# Oryza sativa LOC_Os12g13320 (argininosuccinate synthase)

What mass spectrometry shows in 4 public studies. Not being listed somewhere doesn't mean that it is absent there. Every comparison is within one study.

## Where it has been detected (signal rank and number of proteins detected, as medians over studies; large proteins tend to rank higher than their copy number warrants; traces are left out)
* shoot [#390 of 4300 (1 study)]
* shoot (Oryza sativa with Rhizoctonia solani) [#480 of 4300 (1 study)]
* leaf (Oryza sativa with Magnaporthe oryzae) [#430 of 2300 (1 study)]
* cultured cells [#450 of 1900 (1 study)]
* anther [#520 of 1700 (1 study)]